**HSP20 (NudC domain-containing protein 1) in Drosophila melanogaster**

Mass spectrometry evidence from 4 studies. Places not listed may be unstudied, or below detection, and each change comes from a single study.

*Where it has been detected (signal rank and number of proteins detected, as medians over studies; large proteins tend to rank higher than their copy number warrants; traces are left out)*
S2R+ cells [#1400 of 4200 (1 study)]
testis [#2300 of 5700 (1 study)]
larva [#2800 of 5100 (2 studies, 2800 to 2900)]
prepupa [#3500 of 6900 (1 study)]